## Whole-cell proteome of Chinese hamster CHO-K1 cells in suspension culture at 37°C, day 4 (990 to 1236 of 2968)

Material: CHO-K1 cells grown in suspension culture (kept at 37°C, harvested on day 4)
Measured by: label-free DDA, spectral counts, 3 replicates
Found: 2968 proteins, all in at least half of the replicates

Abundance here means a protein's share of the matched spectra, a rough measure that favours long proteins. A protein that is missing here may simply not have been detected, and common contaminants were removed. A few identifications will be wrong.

| rank | gene name | protein | share (%) | seen in |
| --- | --- | --- | --- | --- |
| 990 | Ewsr1 | RNA-binding protein EWS | 0.029 | 3/3 |
| 991 | Pfkp | ATP-dependent 6-phosphofructokinase | 0.029 | 3/3 |
| 992 | DHFR | Dihydrofolate reductase | 0.029 | 3/3 |
| 993 | Tnpo2 | Transportin-2 | 0.029 | 3/3 |
| 994 | Chordc1 | Cysteine and histidine-rich domain-containing protein 1 | 0.029 | 3/3 |
| 995 | Ndufv1 | NADH dehydrogenase [ubiquinone] flavoprotein 1, mitochondrial | 0.029 | 3/3 |
| 996 | I79_003262 | Toll-like receptor 9 | 0.029 | 3/3 |
| 997 | I79_006109 | Peptidylprolyl isomerase | 0.029 | 3/3 |
| 998 | I79_003120 | RNA-binding protein 28 | 0.029 | 3/3 |
| 999 | I79_006398 | Eukaryotic translation initiation factor 3 subunit A | 0.029 | 3/3 |
| 1000 | I79_023361 | Sulfurtransferase | 0.029 | 3/3 |
| 1001 | I79_000642 | Transferrin receptor protein 1 | 0.029 | 3/3 |
| 1002 | I79_004696 | Kinesin light chain 1 | 0.029 | 3/3 |
| 1003 | Ociad1 | OCIA domain-containing protein 1 | 0.029 | 3/3 |
| 1004 | Ptbp3 | Regulator of differentiation 1 | 0.029 | 3/3 |
| 1005 | Add1 | Alpha-adducin | 0.029 | 3/3 |
| 1006 | Dnttip2 | Deoxynucleotidyltransferase terminal-interacting protein 2 | 0.029 | 3/3 |
| 1007 | I79_013326 | Protein canopy-like 3 | 0.029 | 3/3 |
| 1008 | Psmd9 | 26S proteasome non-ATPase regulatory subunit 9 | 0.029 | 3/3 |
| 1009 | Ubxn4 | UBX domain-containing protein 4 | 0.029 | 3/3 |
| 1010 | I79_007444 | Golgin subfamily B member 1 | 0.029 | 3/3 |
| 1011 | I79_012084 | Serine/arginine repetitive matrix protein 1 | 0.028 | 3/3 |
| 1012 | I79_022367 | Nucleobindin-2 | 0.028 | 3/3 |
| 1013 | I79_008200 | Scaffold attachment factor B1 | 0.028 | 3/3 |
| 1014 | I79_009055 | Tricarboxylate transport protein, mitochondrial | 0.028 | 3/3 |
| 1015 | I79_013997 | Heterogeneous nuclear ribonucleoprotein L-like | 0.028 | 3/3 |
| 1016 | Creld1 | Cysteine-rich with EGF-like domain protein 1 | 0.028 | 3/3 |
| 1017 | I79_012269 | Histone deacetylase 6 | 0.028 | 3/3 |
| 1018 | LOC100760666 | Ubiquitin-conjugating enzyme E2 D3 | 0.028 | 3/3 |
| 1019 | I79_009906 | N-acylneuraminate cytidylyltransferase | 0.028 | 3/3 |
| 1020 | I79_015378 | Poly(U)-binding-splicing factor PUF60 | 0.028 | 3/3 |
| 1021 | I79_011145 | Splicing factor, arginine/serine-rich 3 | 0.028 | 3/3 |
| 1022 | Rnf20 | E3 ubiquitin protein ligase | 0.028 | 3/3 |
| 1023 | Sgta | Small glutamine-rich tetratricopeptide repeat-containing protein alpha | 0.028 | 3/3 |
| 1024 | I79_008053 | Transcriptional repressor p66-beta | 0.028 | 3/3 |
| 1025 | I79_013072 | Cold shock domain-containing protein E1 | 0.028 | 3/3 |
| 1026 | I79_010647 | LIM and senescent cell antigen-like-containing domain protein | 0.028 | 3/3 |
| 1027 | I79_009597 | Apolipoprotein A-I-binding protein | 0.028 | 3/3 |
| 1028 | Eif1 | Eukaryotic translation initiation factor 1 | 0.028 | 3/3 |
| 1029 | I79_014208 | Putative G-protein coupled receptor 111 | 0.028 | 3/3 |
| 1030 | I79_000124 | Tropomodulin-3 | 0.028 | 3/3 |
| 1031 | I79_013152 | Flotillin-1 | 0.028 | 3/3 |
| 1032 | I79_020868 | WD repeat-containing protein 6 | 0.028 | 3/3 |
| 1033 | Cops7a | COP9 signalosome complex subunit 7a | 0.028 | 3/3 |
| 1034 | Cops8 | COP9 signalosome complex subunit 8 | 0.028 | 3/3 |
| 1035 | I79_000350 | Succinyl-CoA ligase | 0.028 | 3/3 |
| 1036 | I79_017077 | Acetoacetyl-CoA synthetase | 0.028 | 3/3 |
| 1037 | I79_021582 | Nucleoporin p54 | 0.028 | 3/3 |
| 1038 | I79_015746 | AP2-associated protein kinase 1 | 0.028 | 3/3 |
| 1039 | I79_019313 | DNA polymerase | 0.028 | 3/3 |
| 1040 | Ctnnbl1 | Beta-catenin-like protein 1 | 0.028 | 3/3 |
| 1041 | I79_003561 | Eukaryotic translation initiation factor 3 subunit H | 0.028 | 3/3 |
| 1042 | I79_021856 | Putative helicase MOV-10 | 0.028 | 3/3 |
| 1043 | Psmb4 | Proteasome subunit beta | 0.028 | 3/3 |
| 1044 | I79_012243 | LIM domain only protein 7 | 0.028 | 3/3 |
| 1045 | I79_006854 | Autoimmune regulator | 0.028 | 3/3 |
| 1046 | I79_003420 | MMS19 nucleotide excision repair protein-like | 0.028 | 3/3 |
| 1047 | I79_014530 | A-kinase anchor protein 2 | 0.028 | 3/3 |
| 1048 | I79_011224 | Myc box-dependent-interacting protein 1 | 0.027 | 3/3 |
| 1049 | I79_004735 | 60S ribosomal protein L30 | 0.027 | 3/3 |
| 1050 | I79_002741 | Fragile X mental retardation syndrome-related protein 2 | 0.027 | 3/3 |
| 1051 | LOC100770709 | Heterogeneous nuclear ribonucleoprotein G | 0.027 | 3/3 |
| 1052 | I79_011313 | Heterogeneous nuclear ribonucleoprotein F | 0.027 | 3/3 |
| 1053 | I79_024752 | 26S proteasome non-ATPase regulatory subunit 3 | 0.027 | 3/3 |
| 1054 | Srsf5 | Splicing factor, arginine/serine-rich 5 | 0.027 | 3/3 |
| 1055 | Ptpn23 | Tyrosine-protein phosphatase non-receptor type 23 | 0.027 | 3/3 |
| 1056 | I79_005522 | Acyl-CoA-binding protein | 0.027 | 3/3 |
| 1057 | I79_009233 | 40S ribosomal protein S15 | 0.027 | 3/3 |
| 1058 | Actl6a | Actin-like protein 6A | 0.027 | 3/3 |
| 1059 | Rps26 | 40S ribosomal protein S26 | 0.027 | 3/3 |
| 1060 | Atp5if1 | ATPase inhibitor, mitochondrial | 0.027 | 3/3 |
| 1061 | Grn | Granulins | 0.027 | 3/3 |
| 1062 | I79_022778 | Glutamate--cysteine ligase regulatory subunit | 0.027 | 3/3 |
| 1063 | Fkbp11 | Peptidylprolyl isomerase | 0.027 | 3/3 |
| 1064 | I79_023037 | Protein CTLA-2-beta | 0.027 | 3/3 |
| 1065 | Acp1 | Low molecular weight phosphotyrosine protein phosphatase | 0.027 | 3/3 |
| 1066 | I79_021367 | Atlastin-3 | 0.027 | 3/3 |
| 1067 | I79_023988 | Pinin | 0.027 | 3/3 |
| 1068 | I79_024894 | 26S proteasome non-ATPase regulatory subunit 13 | 0.027 | 3/3 |
| 1069 | Tra2b | Transformer-2 protein-like beta | 0.027 | 3/3 |
| 1070 | I79_022054 | Far upstream element-binding protein 3 | 0.027 | 3/3 |
| 1071 | I79_018226 | Tubulin-specific chaperone D | 0.027 | 3/3 |
| 1072 | Srpra | Signal recognition particle receptor subunit alpha | 0.027 | 3/3 |
| 1073 | I79_025249 | 40S ribosomal protein S6 | 0.027 | 3/3 |
| 1074 | I79_005547 | Thioredoxin-like protein 1 | 0.027 | 3/3 |
| 1075 | I79_004200 | Replication protein A 32 kDa subunit | 0.027 | 3/3 |
| 1076 | I79_003540 | N-acetyltransferase NAT13 | 0.027 | 3/3 |
| 1077 | I79_005376 | Vacuolar protein sorting-associated protein 13C | 0.027 | 3/3 |
| 1078 | Rab18 | Ras-related protein Rab-18 | 0.027 | 3/3 |
| 1079 | I79_013666 | H-2 class II histocompatibility antigen gamma chain | 0.027 | 3/3 |
| 1080 | I79_012661 | Echinoderm microtubule-associated protein-like 2 | 0.027 | 3/3 |
| 1081 | LOC100767953 | Putative RNA-binding protein Luc7-like 2 | 0.027 | 3/3 |
| 1082 | I79_017662 | Phosphoserine phosphatase | 0.027 | 3/3 |
| 1083 | I79_015603 | Gelsolin | 0.027 | 3/3 |
| 1084 | Thumpd1 | THUMP domain-containing protein 1 | 0.027 | 3/3 |
| 1085 | I79_002967 | Putative E3 ubiquitin-protein ligase HECTD3 | 0.027 | 3/3 |
| 1086 | I79_015859 | Putative ATP-dependent RNA helicase DHX36 | 0.027 | 3/3 |
| 1087 | I79_002425 | COP9 signalosome complex subunit 1 | 0.027 | 3/3 |
| 1088 | I79_025284 | von Willebrand factor A domain-containing protein 5A | 0.027 | 3/3 |
| 1089 | Ttc37 | Tetratricopeptide repeat protein 37 | 0.026 | 3/3 |
| 1090 | Akr1e2 | 1,5-anhydro-D-fructose reductase | 0.026 | 3/3 |
| 1091 | I79_002405 | Ethanolamine-phosphate cytidylyltransferase | 0.026 | 3/3 |
| 1092 | I79_001560 | Echinoderm microtubule-associated protein-like 4 | 0.026 | 3/3 |
| 1093 | I79_010384 | Protein transport protein Sec61 subunit alpha isoform 1 | 0.026 | 3/3 |
| 1094 | Dhodh | Dihydroorotate dehydrogenase (quinone), mitochondrial | 0.026 | 3/3 |
| 1095 | I79_013548 | SECIS-binding protein 2-like | 0.026 | 3/3 |
| 1096 | LOC100756430 | Copine-1 | 0.026 | 3/3 |
| 1097 | Kpna4 | Importin subunit alpha | 0.026 | 3/3 |
| 1098 | I79_018836 | Pleckstrin-likey-like domain family B member 1 | 0.026 | 3/3 |
| 1099 | I79_010806 | Cold shock domain-containing protein E1 | 0.026 | 3/3 |
| 1100 | I79_022096 | Serine/threonine-protein kinase mTOR | 0.026 | 3/3 |
| 1101 | Dhps | Deoxyhypusine synthase | 0.026 | 3/3 |
| 1102 | Mta1 | Metastasis-associated protein MTA1 | 0.026 | 3/3 |
| 1103 | Enoph1 | Enolase-phosphatase E1 | 0.026 | 3/3 |
| 1104 | I79_022902 | Pumilio domain-containing protein KIAA0020-like | 0.026 | 3/3 |
| 1105 | I79_013592 | Heterogeneous nuclear ribonucleoprotein M | 0.026 | 2/3 |
| 1106 | Pfdn6 | Prefoldin subunit 6 | 0.026 | 3/3 |
| 1107 | I79_006744 | Lactase-like protein | 0.026 | 3/3 |
| 1108 | I79_019605 | Mannosyl-oligosaccharide glucosidase | 0.026 | 3/3 |
| 1109 | Rps28 | 40S ribosomal protein S28 | 0.026 | 3/3 |
| 1110 | I79_015556 | Phosphoglycerate kinase | 0.026 | 3/3 |
| 1111 | I79_018995 | Plasminogen activator inhibitor 1 RNA-binding protein | 0.025 | 3/3 |
| 1112 | Cul2 | Cullin-2 | 0.025 | 3/3 |
| 1113 | I79_017821 | Translation initiation factor eIF-2B subunit epsilon | 0.025 | 3/3 |
| 1114 | I79_018871 | TAR DNA-binding protein 43 | 0.025 | 3/3 |
| 1115 | I79_020018 | DNA-directed RNA polymerase subunit beta | 0.025 | 3/3 |
| 1116 | S100a10 | Protein S100-A10 | 0.025 | 3/3 |
| 1117 | Nup35 | Nucleoporin NUP53 | 0.025 | 3/3 |
| 1118 | Tor1aip1 | Torsin-1A-interacting protein 1 | 0.025 | 3/3 |
| 1119 | I79_018980 | Guanine nucleotide-binding protein G(I)/G(S)/G(T) subunit beta-2 | 0.025 | 3/3 |
| 1120 | Wipi2 | WD repeat domain phosphoinositide-interacting protein 2 | 0.025 | 3/3 |
| 1121 | I79_005199 | Sec1 family domain-containing protein 1 | 0.025 | 3/3 |
| 1122 | Rfc4 | Replication factor C subunit 4 | 0.025 | 3/3 |
| 1123 | I79_022277 | Nuclease-sensitive element-binding protein 1 | 0.025 | 3/3 |
| 1124 | I79_015451 | FYVE and coiled-coil domain-containing protein 1 | 0.025 | 3/3 |
| 1125 | Sin3a | Paired amphipathic helix protein Sin3a | 0.025 | 3/3 |
| 1126 | Uba3 | NEDD8-activating enzyme E1 catalytic subunit | 0.025 | 3/3 |
| 1127 | LOC100762189 | Lanosterol 14-alpha demethylase | 0.025 | 3/3 |
| 1128 | I79_011629 | General transcription factor II-I | 0.025 | 3/3 |
| 1129 | I79_019241 | Tapasin | 0.025 | 3/3 |
| 1130 | I79_019368 | Heterogeneous nuclear ribonucleoprotein D-like | 0.025 | 3/3 |
| 1131 | Rpl27a | 60S ribosomal protein L27a | 0.025 | 3/3 |
| 1132 | I79_016238 | DNA-directed RNA polymerases I and III subunit RPAC1 | 0.025 | 3/3 |
| 1133 | I79_014356 | Phosphoribosyl pyrophosphate synthetase-associated protein 1 | 0.025 | 3/3 |
| 1134 | I79_013332 | Serine/threonine-protein phosphatase 2A 56 kDa regulatory subunit | 0.025 | 3/3 |
| 1135 | I79_006877 | WD repeat-containing protein 3 | 0.025 | 3/3 |
| 1136 | I79_009232 | DAZ-associated protein 1 | 0.025 | 3/3 |
| 1137 | I79_002464 | Cell division protein kinase 6 | 0.025 | 3/3 |
| 1138 | I79_021203 | Cysteine-rich with EGF-like domain protein 2 | 0.025 | 3/3 |
| 1139 | I79_004727 | Cysteine-rich protein 2 | 0.025 | 3/3 |
| 1140 | I79_023952 | UDP-N-acetylhexosamine pyrophosphorylase-like protein 1 | 0.025 | 3/3 |
| 1141 | Trmt6 | tRNA (adenine(58)-N(1))-methyltransferase non-catalytic subunit TRM6 | 0.025 | 3/3 |
| 1142 | I79_000386 | Heterogeneous nuclear ribonucleoprotein A3-like 1 | 0.025 | 3/3 |
| 1143 | LOC100752211 | NADH-cytochrome b5 reductase | 0.025 | 3/3 |
| 1144 | I79_016627 | 60S ribosomal protein L18 | 0.025 | 3/3 |
| 1145 | I79_013899 | mRNA cap guanine-N7 methyltransferase | 0.025 | 3/3 |
| 1146 | I79_008833 | TIP41-like protein | 0.025 | 3/3 |
| 1147 | I79_008168 | Endophilin-A2 | 0.025 | 3/3 |
| 1148 | I79_003224 | Signal recognition particle receptor subunit beta | 0.025 | 3/3 |
| 1149 | I79_017410 | Sulfated glycoprotein 1 | 0.025 | 3/3 |
| 1150 | Hmox2 | Heme oxygenase | 0.025 | 3/3 |
| 1151 | I79_000648 | Oxysterol-binding protein | 0.025 | 3/3 |
| 1152 | Bms1 | Ribosome biogenesis protein BMS1-like | 0.025 | 3/3 |
| 1153 | I79_016606 | Testis anion transporter 1 | 0.025 | 3/3 |
| 1154 | Lig3 | DNA ligase | 0.025 | 3/3 |
| 1155 | Dnpep | Aspartyl aminopeptidase | 0.025 | 3/3 |
| 1156 | Ap3d1 | AP-3 complex subunit delta-1 | 0.025 | 3/3 |
| 1157 | I79_013960 | N-terminal amino-acid N(alpha)-acetyltransferase NatA | 0.025 | 3/3 |
| 1158 | Atp6v0d1 | V-type proton ATPase subunit | 0.025 | 3/3 |
| 1159 | CHO-CR | Carbonyl reductase (NADPH) | 0.025 | 3/3 |
| 1160 | I79_012714 | Hydroxysteroid dehydrogenase-like protein 2 | 0.024 | 3/3 |
| 1161 | I79_004625 | Tubulin-specific chaperone A | 0.024 | 3/3 |
| 1162 | Pold2 | DNA polymerase delta subunit 2 | 0.024 | 3/3 |
| 1163 | I79_001266 | Cytoplasmic dynein 1 intermediate chain 2 | 0.024 | 3/3 |
| 1164 | I79_019480 | Dolichyl-diphosphooligosaccharide--protein glycosyltransferase subunit STT3A | 0.024 | 3/3 |
| 1165 | I79_010731 | Peptidyl-tRNA hydrolase 2, mitochondrial | 0.024 | 3/3 |
| 1166 | I79_010214 | Thrombospondin-1 | 0.024 | 3/3 |
| 1167 | LOC100750644 | Glutathione S-transferase | 0.024 | 3/3 |
| 1168 | Atp5f1d | ATP synthase subunit delta, mitochondrial | 0.024 | 3/3 |
| 1169 | Ndufs3 | NADH dehydrogenase [ubiquinone] iron-sulfur protein 3, mitochondrial | 0.024 | 3/3 |
| 1170 | Hnrnph3 | Heterogeneous nuclear ribonucleoprotein H3 | 0.024 | 3/3 |
| 1171 | I79_019890 | Sorting nexin-6 | 0.024 | 3/3 |
| 1172 | I79_007115 | Elongator complex protein 2 | 0.024 | 3/3 |
| 1173 | I79_005032 | DDRGK domain-containing protein 1 | 0.024 | 3/3 |
| 1174 | I79_016494 | Serine/threonine-protein phosphatase 6 catalytic subunit | 0.024 | 3/3 |
| 1175 | I79_004263 | Ataxin-2 | 0.024 | 3/3 |
| 1176 | I79_017718 | 3,2-trans-enoyl-CoA isomerase, mitochondrial | 0.024 | 3/3 |
| 1177 | I79_025881 | Pre-mRNA-processing-splicing factor 8 | 0.024 | 3/3 |
| 1178 | Htra2 | Serine protease HTRA2, mitochondrial | 0.024 | 3/3 |
| 1179 | I79_008982 | ADP/ATP translocase 2 | 0.024 | 3/3 |
| 1180 | H671_4g12767 | Vacuolar protein sorting-associated protein 29 | 0.024 | 3/3 |
| 1181 | Zw10 | Centromere/kinetochore protein zw10-like | 0.024 | 3/3 |
| 1182 | I79_025923 | Adenylate kinase 2, mitochondrial | 0.024 | 3/3 |
| 1183 | I79_005970 | HIV Tat-specific factor 1-like | 0.024 | 3/3 |
| 1184 | I79_007995 | Secretory carrier-associated membrane protein | 0.024 | 3/3 |
| 1185 | I79_014378 | Prefoldin subunit 2 | 0.024 | 3/3 |
| 1186 | I79_009902 | Pre-mRNA-processing factor 6 | 0.024 | 3/3 |
| 1187 | I79_003961 | A kinase anchor protein 1, mitochondrial | 0.024 | 3/3 |
| 1188 | Ada | Adenosine deaminase | 0.024 | 3/3 |
| 1189 | Dcxr | L-xylulose reductase | 0.024 | 3/3 |
| 1190 | Mthfd2 | Bifunctional methylenetetrahydrofolate dehydrogenase/cyclohydrolase, mitochondrial | 0.024 | 3/3 |
| 1191 | Lbr | Lamin-B receptor | 0.024 | 3/3 |
| 1192 | I79_014664 | UPF0363 protein C7orf20-like | 0.024 | 3/3 |
| 1193 | I79_020027 | TBC1 domain family member 20 | 0.024 | 3/3 |
| 1194 | Snrpe | Small nuclear ribonucleoprotein E | 0.024 | 3/3 |
| 1195 | I79_020769 | SEC23-interacting protein | 0.024 | 3/3 |
| 1196 | Hgs | Hepatocyte growth factor-regulated tyrosine kinase substrate | 0.024 | 3/3 |
| 1197 | Nup62 | Nuclear pore glycoprotein p62 | 0.024 | 3/3 |
| 1198 | I79_001555 | Importin-11 | 0.024 | 3/3 |
| 1199 | Rabggta | Geranylgeranyl transferase type-2 subunit alpha | 0.024 | 3/3 |
| 1200 | I79_015182 | Prolow-density lipoprotein receptor-related protein 1 | 0.024 | 3/3 |
| 1201 | I79_009378 | ATP-binding cassette sub-family G member 3 | 0.024 | 3/3 |
| 1202 | Naa25 | N-alpha-acetyltransferase 25, NatB auxiliary subunit | 0.024 | 3/3 |
| 1203 | Cotl1 | Coactosin-like protein | 0.024 | 3/3 |
| 1204 | I79_024883 | Calpain-1 catalytic subunit | 0.024 | 3/3 |
| 1205 | I79_001326 | Protein DEK | 0.024 | 3/3 |
| 1206 | I79_006855 | Periodic tryptophan protein 2-like | 0.024 | 3/3 |
| 1207 | Csnk2b | Casein kinase II subunit beta | 0.024 | 3/3 |
| 1208 | I79_009149 | Cell division cycle protein 23-like | 0.024 | 3/3 |
| 1209 | Gnb1 | Guanine nucleotide-binding protein G(I)/G(S)/G(T) subunit beta-1 | 0.023 | 3/3 |
| 1210 | Mccc2 | Methylcrotonoyl-CoA carboxylase beta chain, mitochondrial | 0.023 | 3/3 |
| 1211 | I79_002546 | Trifunctional enzyme subunit beta, mitochondrial | 0.023 | 3/3 |
| 1212 | I79_016254 | Malignant T cell amplified sequence 1 | 0.023 | 3/3 |
| 1213 | Slc16a1 | Monocarboxylate transporter 1 | 0.023 | 3/3 |
| 1214 | Kif23 | Kinesin-like protein | 0.023 | 3/3 |
| 1215 | I79_012514 | Protein NipSnap-like 1 | 0.023 | 3/3 |
| 1216 | I79_017016 | Epoxide hydrolase 1 | 0.023 | 3/3 |
| 1217 | I79_004002 | Protein farnesyltransferase/geranylgeranyltransferase type-1 subunit alpha | 0.023 | 3/3 |
| 1218 | I79_016932 | WD repeat-containing protein 91 | 0.023 | 3/3 |
| 1219 | I79_007487 | Charged multivesicular body protein 4b | 0.023 | 3/3 |
| 1220 | I79_017870 | Golgi apparatus protein 1 | 0.023 | 3/3 |
| 1221 | I79_004269 | Serine/threonine-protein phosphatase | 0.023 | 3/3 |
| 1222 | Rab34 | Ras-related protein Rab-34 | 0.023 | 3/3 |
| 1223 | I79_023583 | Secretory carrier-associated membrane protein | 0.023 | 3/3 |
| 1224 | I79_009211 | Calponin | 0.023 | 3/3 |
| 1225 | Asah1 | Acid ceramidase | 0.023 | 3/3 |
| 1226 | I79_011418 | Zyxin | 0.023 | 3/3 |
| 1227 | I79_000831 | Protein SON | 0.023 | 3/3 |
| 1228 | I79_019497 | Sorting nexin-12 | 0.022 | 3/3 |
| 1229 | Zc3h14 | Zinc finger CCCH domain-containing protein 14 | 0.022 | 3/3 |
| 1230 | I79_022645 | Programmed cell death protein 6 | 0.022 | 3/3 |
| 1231 | Phyh | Phytanoyl-CoA dioxygenase, peroxisomal | 0.022 | 3/3 |
| 1232 | I79_007653 | Putative ATP-dependent RNA helicase DDX47 | 0.022 | 3/3 |
| 1233 | I79_019851 | DnaJ-like subfamily A member 2 | 0.022 | 3/3 |
| 1234 | Prpf4 | U4/U6 small nuclear ribonucleoprotein Prp4 | 0.022 | 3/3 |
| 1235 | I79_005909 | Peptidyl-prolyl cis-trans isomerase | 0.022 | 3/3 |
| 1236 | I79_006480 | Astrocytic phosphoprotein PEA-15 | 0.022 | 3/3 |